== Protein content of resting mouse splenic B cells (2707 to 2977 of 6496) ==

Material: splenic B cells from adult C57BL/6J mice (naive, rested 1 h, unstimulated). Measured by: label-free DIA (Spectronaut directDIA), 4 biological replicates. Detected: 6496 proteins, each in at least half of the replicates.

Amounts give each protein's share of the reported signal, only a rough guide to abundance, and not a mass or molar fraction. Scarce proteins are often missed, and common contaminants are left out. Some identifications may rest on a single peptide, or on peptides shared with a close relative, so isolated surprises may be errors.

gene,accession,name,share (ppm),found_in
Znf622,Q91VY9,Cytoplasmic 60S subunit biogenesis factor ZNF622,35,4/4
Bak1,O08734,Bcl-2 homologous antagonist/killer,35,4/4
Q6PIU9,Q6PIU9,Uncharacterized protein FLJ45252 homolog,35,4/4
Vrk2,Q8BN21,Serine/threonine-protein kinase VRK2,35,4/4
Idi1,P58044,Isopentenyl-diphosphate Delta-isomerase 1,35,4/4
Snx30,Q8CE50,Sorting nexin-30,35,4/4
Cdk9,Q99J95,Cyclin-dependent kinase 9,35,4/4
Snx17,Q8BVL3,Sorting nexin-17,35,4/4
Mapkapk2,P49138,MAP kinase-activated protein kinase 2,35,4/4
Tra2a,Q6PFR5,Transformer-2 protein homolog alpha,35,4/4
Irf2bp2,E9Q1P8,Interferon regulatory factor 2-binding protein 2,35,4/4
Alg5,Q9DB25,Dolichyl-phosphate beta-glucosyltransferase,35,4/4
Grap2,O89100,GRB2-related adaptor protein 2,35,4/4
Gpatch8,A2A6A1,G patch domain-containing protein 8,35,4/4
Ets1,P27577,Protein C-ets-1,35,4/4
Coasy,Q9DBL7,Bifunctional coenzyme A synthase,35,4/4
Kmt2d,Q6PDK2,Histone-lysine N-methyltransferase 2D,35,4/4
Mrps23,Q8VE22,Small ribosomal subunit protein mS23,35,4/4
Brd8,Q8R3B7,Bromodomain-containing protein 8,35,4/4
Creld2,Q9CYA0,Protein disulfide isomerase Creld2,35,4/4
Ctps1,P70698,CTP synthase 1,35,4/4
Fgfr1op2,Q9CRA9,FGFR1 oncogene partner 2 homolog,35,4/4
Jade2,Q6ZQF7,E3 ubiquitin-protein ligase Jade-2,35,4/4
Rab5b,P61021,Ras-related protein Rab-5B,35,4/4
Rap2c,Q8BU31,Ras-related protein Rap-2c,35,4/4
Slc3a2,P10852,Amino acid transporter heavy chain SLC3A2,35,4/4
Imp4,Q8VHZ7,U3 small nucleolar ribonucleoprotein protein IMP4,35,4/4
Arid4b,A2CG63,AT-rich interactive domain-containing protein 4B,35,4/4
Kyat3,Q71RI9,Kynurenine--oxoglutarate transaminase 3,35,4/4
Rps6ka1,P18653,Ribosomal protein S6 kinase alpha-1,35,4/4
Rgs14,P97492,Regulator of G-protein signaling 14,35,4/4
Pgm2l1,Q8CAA7,"Glucose 1,6-bisphosphate synthase",35,4/4
Ccm2,Q8K2Y9,Cerebral cavernous malformations protein 2 homolog,35,4/4
Map4k2,Q61161,Mitogen-activated protein kinase kinase kinase kinase 2,35,4/4
Vps25,Q9CQ80,Vacuolar protein-sorting-associated protein 25,35,4/4
Syngr2,O55101,Synaptogyrin-2,35,4/4
Fech,P22315,"Ferrochelatase, mitochondrial",35,4/4
Cyp20a1,Q8BKE6,Cytochrome P450 20A1,35,4/4
Aim2,Q91VJ1,Interferon-inducible protein AIM2,35,4/4
Pals2,Q9JLB0,Protein PALS2,35,4/4
Clpp,O88696,"ATP-dependent Clp protease proteolytic subunit, mitochondrial",35,4/4
Aup1,P70295,Lipid droplet-regulating VLDL assembly factor AUP1,35,4/4
Mta1,Q8K4B0,Metastasis-associated protein MTA1,35,4/4
Ube2o,Q6ZPJ3,(E3-independent) E2 ubiquitin-conjugating enzyme UBE2O,34,4/4
Wrnip1,Q91XU0,ATPase WRNIP1,34,4/4
Mrpl21,Q9D1N9,Large ribosomal subunit protein bL21m,34,4/4
Eif3k,Q9DBZ5,Eukaryotic translation initiation factor 3 subunit K,34,4/4
Pdzd8,B9EJ80,PDZ domain-containing protein 8,34,4/4
Ccz1,Q8C1Y8,Vacuolar fusion protein CCZ1 homolog,34,4/4
Arid2,E9Q7E2,AT-rich interactive domain-containing protein 2,34,4/4
Cd1d1,P11609,Antigen-presenting glycoprotein CD1d1,34,4/4
Tsc22d4,Q9EQN3,TSC22 domain family protein 4,34,4/4
Cope,O89079,Coatomer subunit epsilon,34,4/4
Imp3,Q921Y2,U3 small nucleolar ribonucleoprotein protein IMP3,34,4/4
Trappc13,Q3TIR1,Trafficking protein particle complex subunit 13,34,4/4
Ercc3,P49135,General transcription and DNA repair factor IIH helicase/translocase subunit XPB,34,4/4
Rab43,Q8CG50,Ras-related protein Rab-43,34,4/4
Pias4,Q9JM05,E3 SUMO-protein ligase PIAS4,34,4/4
Lipe,P54310,Hormone-sensitive lipase,34,4/4
Rif1,Q6PR54,Telomere-associated protein RIF1,34,4/4
Hgs,Q99LI8,Hepatocyte growth factor-regulated tyrosine kinase substrate,34,4/4
Ndufb3,Q9CQZ6,NADH dehydrogenase [ubiquinone] 1 beta subcomplex subunit 3,34,4/4
Dctn4,Q8CBY8,Dynactin subunit 4,34,4/4
Cep192,E9Q4Y4,E9Q4Centrosomal protein 192,34,4/4
Tm9sf4,Q8BH24,Transmembrane 9 superfamily member 4,34,4/4
Gnl3l,Q6PGG6,Guanine nucleotide-binding protein-like 3-like protein,34,4/4
Ppcs,Q8VDG5,Phosphopantothenate--cysteine ligase,34,4/4
Lemd2,Q6DVA0,LEM domain-containing protein 2,34,4/4
Gmppa,Q922H4,Mannose-1-phosphate guanylyltransferase regulatory subunit alpha,34,4/4
Tmx2,Q9D710,Thioredoxin-related transmembrane protein 2,34,4/4
Ndufv2,Q9D6J6,"NADH dehydrogenase [ubiquinone] flavoprotein 2, mitochondrial",34,4/4
Chmp3,Q9CQ10,Charged multivesicular body protein 3,34,4/4
Gmpr2,Q99L27,GMP reductase 2,34,4/4
Mier1,Q5UAK0,Mesoderm induction early response protein 1,34,4/4
Prpf39,Q8K2Z2,Pre-mRNA-processing factor 39,34,4/4
Atp6v0a1,Q9Z1G4,V-type proton ATPase 116 kDa subunit a 1,34,4/4
Snrpc,Q62241,U1 small nuclear ribonucleoprotein C,33,4/4
Rab3d,P35276,Ras-related protein Rab-3D,33,4/4
Metap1,Q8BP48,Methionine aminopeptidase 1,33,4/4
Sh2d3c,Q9QZS8,SH2 domain-containing protein 3C,33,4/4
Ndufa5,Q9CPP6,NADH dehydrogenase [ubiquinone] 1 alpha subcomplex subunit 5,33,4/4
Wdr37,Q8CBE3,WD repeat-containing protein 37,33,4/4
Mrps9,Q9D7N3,Small ribosomal subunit protein uS9m,33,4/4
Otud4,B2RRE7,OTU domain-containing protein 4,33,4/4
Nadk2,Q8C5H8,"NAD kinase 2, mitochondrial",33,4/4
H2bc26/H2bu2,Q8CGP0,Histone H2B type 3-B,33,3/4
Dnajb6,O54946,DnaJ homolog subfamily B member 6,33,4/4
Spryd4,Q91WK1,SPRY domain-containing protein 4,33,4/4
Polr3a,B2RXC6,B2DNA-directed RNA polymerase subunit,33,4/4
Dbr1,Q923B1,Lariat debranching enzyme,33,4/4
Ero1a,Q8R180,ERO1-like protein alpha,33,4/4
Icam2,P35330,Intercellular adhesion molecule 2,33,4/4
Klhl14,Q69ZK5,Kelch-like protein 14,33,4/4
Pip4k2c,Q91XU3,Phosphatidylinositol 5-phosphate 4-kinase type-2 gamma,33,4/4
Spg11,Q3UHA3,Spatacsin,33,4/4
Hcfc2,Q9D968,Host cell factor 2,33,4/4
Rrp8,Q9DB85,Ribosomal RNA-processing protein 8,33,4/4
Xpot,Q9CRT8,Exportin-T,33,4/4
Ccnt1,Q9QWV9,Cyclin-T1,33,4/4
Aldoc,P05063,Fructose-bisphosphate aldolase C,33,4/4
Mbd3,Q9Z2D8,Methyl-CpG-binding domain protein 3,33,4/4
Alkbh5,Q3TSG4,RNA demethylase ALKBH5,33,4/4
Mrps30,Q9D0G0,Large ribosomal subunit protein mL65,33,4/4
Gtf3c2,Q8BL74,General transcription factor 3C polypeptide 2,33,4/4
Fcho1,Q8K285,F-BAR domain only protein 1,33,4/4
Sh3glb2,Q8R3V5,Endophilin-B2,33,4/4
Irak4,Q8R4K2,Interleukin-1 receptor-associated kinase 4,33,4/4
Rassf4,Q8CB96,Ras association domain-containing protein 4,33,4/4
Phf23,Q8BSN5,PHD finger protein 23,33,4/4
Mcm3ap,Q9WUU9,Germinal-center associated nuclear protein,33,4/4
Kmt2b,O08550,Histone-lysine N-methyltransferase 2B,33,4/4
Mtr,A6H5Y3,Methionine synthase,33,4/4
Tor3a,Q9ER38,Torsin-3A,33,4/4
Abhd17b,Q7M759,Alpha/beta hydrolase domain-containing protein 17B,33,4/4
Mrpl41,Q9CQN7,Large ribosomal subunit protein mL41,33,4/4
Aldh6a1,Q9EQ20,"Methylmalonate-semialdehyde/malonate-semialdehyde dehydrogenase [acylating], mitochondrial",32,4/4
Uimc1,Q5U5Q9,BRCA1-A complex subunit RAP80,32,4/4
Man2c1,Q91W89,Alpha-mannosidase 2C1,32,4/4
Dnah10,D3YYQ8,"D3Dynein, axonemal, heavy chain 10",32,3/4
Taf1,Q80UV9,Transcription initiation factor TFIID subunit 1,32,4/4
Mgat1,P27808,"Alpha-1,3-mannosyl-glycoprotein 2-beta-N-acetylglucosaminyltransferase",32,4/4
Prr12,E9PYL2,Proline-rich protein 12,32,4/4
Slu7,Q8BHJ9,Pre-mRNA-splicing factor SLU7,32,4/4
Cdk5rap2,Q8K389,CDK5 regulatory subunit-associated protein 2,32,4/4
Atp6v0d1,P51863,V-type proton ATPase subunit d 1,32,4/4
Plp2,Q9R1Q7,Proteolipid protein 2,32,4/4
Exoc3,Q6KAR6,Exocyst complex component 3,32,4/4
Mrrf,Q9D6S7,"Ribosome-recycling factor, mitochondrial",32,4/4
Ado,Q6PDY2,2-aminoethanethiol dioxygenase,32,4/4
Asap1,Q9QWY8,"Arf-GAP with SH3 domain, ANK repeat and PH domain-containing protein 1",32,4/4
Rrp1b,Q91YK2,Ribosomal RNA processing protein 1 homolog B,32,4/4
Rrp1,P56183,Ribosomal RNA processing protein 1 homolog A,32,4/4
Efr3a,Q8BG67,Protein EFR3 homolog A,32,4/4
Mmrn1,B2RPV6,Multimerin-1,32,3/4
Cog6,Q8R3I3,Conserved oligomeric Golgi complex subunit 6,32,4/4
Lamp1,P11438,Lysosome-associated membrane glycoprotein 1,32,4/4
Cdk12,Q14AX6,Cyclin-dependent kinase 12,32,4/4
Mtch1,Q791T5,Mitochondrial carrier homolog 1,32,4/4
Daxx,O35613,Death domain-associated protein 6,32,4/4
Cep120,Q7TSG1,Centrosomal protein of 120 kDa,32,4/4
Tmem214,Q8BM55,Transmembrane protein 214,32,4/4
Vwf,Q8CIZ8,von Willebrand factor,32,4/4
Pikfyve,Q9Z1T6,1-phosphatidylinositol 3-phosphate 5-kinase,32,4/4
Itpa,Q9D892,Inosine triphosphate pyrophosphatase,32,4/4
Klc1,O88447,Kinesin light chain 1,32,4/4
Dnmt3a,O88508,DNA (cytosine-5)-methyltransferase 3A,32,4/4
Iqgap3,B9EKT6,B9IQ motif containing GTPase activating protein 3,32,4/4
Psph,Q99LS3,Phosphoserine phosphatase,32,4/4
Gnl1,P36916,Guanine nucleotide-binding protein-like 1,32,4/4
Pfkfb3,A0A0A6YY64,"A0A0A66-phosphofructo-2-kinase/fructose-2,6-biphosphatase 3",32,4/4
Mrpl23,O35972,Large ribosomal subunit protein uL23m,32,4/4
Esf1,Q3V1V3,ESF1 homolog,32,4/4
Taf2,Q8C176,Transcription initiation factor TFIID subunit 2,32,4/4
Riok1,Q922Q2,Serine/threonine-protein kinase RIO1,32,4/4
Nrm,Q8VC65,Nurim,32,4/4
Cnot10,Q8BH15,CCR4-NOT transcription complex subunit 10,32,4/4
Rhot2,Q8JZN7,Mitochondrial Rho GTPase 2,32,4/4
Faim,Q9WUD8,Fas apoptotic inhibitory molecule 1,32,4/4
Slc27a4,Q91VE0,Long-chain fatty acid transport protein 4,32,4/4
Mapkapk3,Q3UMW7,MAP kinase-activated protein kinase 3,32,4/4
Ech1,O35459,"Delta(3,5)-Delta(2,4)-dienoyl-CoA isomerase, mitochondrial",32,4/4
Bsg,P18572,Basigin,31,4/4
Ngdn,Q9DB96,Neuroguidin,31,4/4
Pbdc1,Q9D0B6,Protein PBDC1,31,4/4
Stx8,O88983,Syntaxin-8,31,4/4
Nle1,Q8VEJ4,Notchless protein homolog 1,31,4/4
Znfx1,Q8R151,NFX1-type zinc finger-containing protein 1,31,4/4
Mad2l1,Q9Z1B5,Mitotic spindle assembly checkpoint protein MAD2A,31,4/4
Exoc7,O35250,Exocyst complex component 7,31,4/4
Mlycd,Q99J39,"Malonyl-CoA decarboxylase, mitochondrial",31,4/4
Qrsl1,Q9CZN8,"Glutamyl-tRNA(Gln) amidotransferase subunit A, mitochondrial",31,4/4
Cltb,Q6IRU5,Clathrin light chain B,31,4/4
Pus10,Q9D3U0,tRNA pseudouridine synthase Pus10,31,4/4
Dad1,P61804,Dolichyl-diphosphooligosaccharide--protein glycosyltransferase subunit DAD1,31,4/4
Fundc2,Q9D6K8,FUN14 domain-containing protein 2,31,4/4
Galt,Q03249,Galactose-1-phosphate uridylyltransferase,31,4/4
Gsk3b,Q9WV60,Glycogen synthase kinase-3 beta,31,4/4
Madd,Q80U28,MAP kinase-activating death domain protein,31,4/4
Xpc,P51612,DNA repair protein complementing XP-C cells homolog,31,4/4
Ythdc2,B2RR83,3'-5' RNA helicase YTHDC2,31,4/4
Atp6v1d,P57746,V-type proton ATPase subunit D,31,4/4
Polr1b,P70700,DNA-directed RNA polymerase I subunit RPA2,31,4/4
Cnpy4,Q8BQ47,Protein canopy homolog 4,31,4/4
Cpsf4,Q8BQZ5,Cleavage and polyadenylation specificity factor subunit 4,31,4/4
Med17,Q8VCD5,Mediator of RNA polymerase II transcription subunit 17,31,4/4
Hmbs,P22907,Porphobilinogen deaminase,31,4/4
Tbc1d17,Q8BYH7,TBC1 domain family member 17,31,4/4
Plcb2,A3KGF7,"1-phosphatidylinositol 4,5-bisphosphate phosphodiesterase beta-2",31,4/4
Dars2,Q8BIP0,"Aspartate--tRNA ligase, mitochondrial",31,4/4
Cd72,P21855,B-cell differentiation antigen CD72,31,4/4
Csnk1d,Q9DC28,Casein kinase I isoform delta,31,4/4
Eif2d,Q61211,Eukaryotic translation initiation factor 2D,31,4/4
Mboat7,Q8CHK3,Membrane-bound acylglycerophosphatidylinositol O-acyltransferase MBOAT7,31,4/4
Tle3,Q08122,Transducin-like enhancer protein 3,31,4/4
Sumo2,P61957,Small ubiquitin-related modifier 2,31,4/4
Mix23,Q8R3Q6,Protein MIX23,31,4/4
rp9,P97762,Retinitis pigmentosa 9 protein homolog,31,4/4
Ndufb9,Q9CQJ8,NADH dehydrogenase [ubiquinone] 1 beta subcomplex subunit 9,31,4/4
Gk,Q64516,Glycerol kinase,31,4/4
Exoc8,Q6PGF7,Exocyst complex component 8,31,4/4
Os9,Q8K2C7,Protein OS-9,31,4/4
Tfg,Q9D828,Q9PB1 domain-containing protein,31,4/4
Hltf,Q6PCN7,Helicase-like transcription factor,31,4/4
Prdm2,A2A7B5,"A2A7PR domain containing 2, with ZNF domain",31,4/4
Sfxn2,Q925N2,Sideroflexin-2,31,4/4
Dhcr7,O88455,7-dehydrocholesterol reductase,31,4/4
Smad2,Q62432,Mothers against decapentaplegic homolog 2,31,4/4
Pwwp3a,Q6DID5,PWWP domain-containing DNA repair factor 3A,31,4/4
Vamp7,P70280,Vesicle-associated membrane protein 7,31,4/4
Isg20,Q9JL16,Interferon-stimulated gene 20 kDa protein,31,4/4
Rprd1a,Q8VDS4,Regulation of nuclear pre-mRNA domain-containing protein 1A,31,4/4
Mrpl19,Q9D338,Large ribosomal subunit protein bL19m,31,4/4
Znf800,Q0VEE6,Zinc finger protein 800,31,4/4
Mrps5,Q99N87,Small ribosomal subunit protein uS5m,31,4/4
Pi4kb,Q8BKC8,Phosphatidylinositol 4-kinase beta,31,4/4
Cd40,P27512,Tumor necrosis factor receptor superfamily member 5,31,4/4
Dhrs7,Q9CXR1,Dehydrogenase/reductase SDR family member 7,30,4/4
Rraga,Q80X95,Ras-related GTP-binding protein A,30,4/4
LRWD1,Q8BUI3,Leucine-rich repeat and WD repeat-containing protein 1,30,4/4
Zmiz1,Q6P1E1,Zinc finger MIZ domain-containing protein 1,30,4/4
Dctn3,Q9Z0Y1,Dynactin subunit 3,30,4/4
Trpc4/Trpc5,Q9QUQ5,Short transient receptor potential channel 4,30,4/4
Mov10,P23249,Putative helicase MOV-10,30,4/4
Sike1,Q9CPR7,Suppressor of IKBKE 1,30,4/4
Myl12a,Q6ZWQ9,"Q6Myosin, light chain 12A, regulatory, non-sarcomeric",30,4/4
Sp3,O70494,Transcription factor Sp3,30,4/4
Eif2b3,B1AUN2,"B1Eukaryotic translation initiation factor 2B, subunit 3",30,4/4
Adam10,O35598,Disintegrin and metalloproteinase domain-containing protein 10,30,4/4
Vps72,Q62481,Vacuolar protein sorting-associated protein 72 homolog,30,4/4
Ccdc86,Q9JJ89,Coiled-coil domain-containing protein 86,30,4/4
Odf2,A3KGV1,Outer dense fiber protein 2,30,4/4
Hexim1,Q8R409,Protein HEXIM1,30,4/4
Rae1,Q8C570,mRNA export factor,30,4/4
Mrpl46,Q9EQI8,Large ribosomal subunit protein mL46,30,4/4
Tnpo2,Q99LG2,Transportin-2,30,4/4
Dtymk,P97930,Thymidylate kinase,30,4/4
Clybl,Q8R4N0,"Citramalyl-CoA lyase, mitochondrial",30,4/4
Naa25,Q8BWZ3,"N-alpha-acetyltransferase 25, NatB auxiliary subunit",30,4/4
Hat1,Q8BY71,Histone acetyltransferase type B catalytic subunit,30,4/4
Ino80,Q6ZPV2,Chromatin-remodeling ATPase INO80,30,4/4
Glb1,P23780,Beta-galactosidase,30,4/4
Exoc1,Q8R3S6,Exocyst complex component 1,30,4/4
Ctdspl2,Q8BG15,CTD small phosphatase-like protein 2,30,4/4
Setdb1,O88974,Histone-lysine N-methyltransferase SETDB1,30,4/4
Srpk2,O54781,SRSF protein kinase 2,30,4/4
Mmut,P16332,"Methylmalonyl-CoA mutase, mitochondrial",30,4/4
Itch,Q8C863,E3 ubiquitin-protein ligase Itchy,30,4/4
Kif21b,Q9QXL1,Kinesin-like protein KIF21B,30,4/4
Ltn1,Q6A009,E3 ubiquitin-protein ligase listerin,30,4/4
Suds3,Q8BR65,Sin3 histone deacetylase corepressor complex component SDS3,30,4/4
Tmem33,Q9CR67,Transmembrane protein 33,30,4/4
Smg8,Q8VE18,Nonsense-mediated mRNA decay factor SMG8,30,4/4
Uhrf2,Q7TMI3,E3 ubiquitin-protein ligase UHRF2,30,4/4
Trpv2,Q9WTR1,Transient receptor potential cation channel subfamily V member 2,30,4/4
P01864,P01864,Ig gamma-2A chain C region secreted form,29,3/4
Fnbp4,Q6ZQ03,Formin-binding protein 4,29,4/4
Osbpl9,A2A8Z1,Oxysterol-binding protein-related protein 9,29,4/4
Ap3m1,Q9JKC8,AP-3 complex subunit mu-1,29,4/4
Wdr55,Q9CX97,WD repeat-containing protein 55,29,4/4
Llph,Q9D945,Protein LLP homolog,29,4/4
Gbp7,Q91Z40,Guanylate-binding protein 7,29,4/4
Ubr2,Q6WKZ8,E3 ubiquitin-protein ligase UBR2,29,4/4
Parp2,O88554,Poly [ADP-ribose] polymerase 2,29,4/4
Abraxas2,Q3TCJ1,BRISC complex subunit Abraxas 2,29,4/4
Eif2b5,Q8CHW4,Translation initiation factor eIF2B subunit epsilon,29,4/4
Nfatc2,Q60591,"Nuclear factor of activated T-cells, cytoplasmic 2",29,4/4
Znf706,Q9D115,Zinc finger protein 706,29,4/4
Rnaseh2b,Q80ZV0,Ribonuclease H2 subunit B,29,4/4
Trappc6b,Q9D289,Trafficking protein particle complex subunit 6B,29,4/4
Gcc2,Q8CHG3,GRIP and coiled-coil domain-containing protein 2,29,4/4
Med24,Q99K74,Mediator of RNA polymerase II transcription subunit 24,29,4/4